**PG 18:0_18:0**

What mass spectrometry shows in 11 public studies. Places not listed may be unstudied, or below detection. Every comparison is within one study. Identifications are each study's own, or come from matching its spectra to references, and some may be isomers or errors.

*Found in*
• liver (Mus musculus)	2 studies
• fallopian tube epithelial cells (Homo sapiens)	1 study
• ovarian cancer cells (Homo sapiens)	1 study
• hippocampus (Homo sapiens)	1 study
• adrenal gland (Mus musculus)	1 study
• kidney (Mus musculus)	1 study
• cerebrum (Mus musculus)	1 study
• bone marrow-derived macrophages (Mus musculus)	1 study
• cultured cells (Mycoplasma mycoides)	1 study

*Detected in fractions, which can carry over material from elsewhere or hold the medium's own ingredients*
• frontal cortex, extracellular vesicles (Homo sapiens)	1 study

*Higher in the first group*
• desaturase inhibitor (24 h) vs untreated [human HepG2 cells]: 3.1-fold (n=3)

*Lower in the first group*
• esophageal adenocarcinoma vs healthy normal esophagus [esophageal biopsy tissue from patients]: 3.6-fold (n=10)
• chronic 10% CCl4 vs olive oil control [liver of adult male mice]: 1.8-fold (n=6)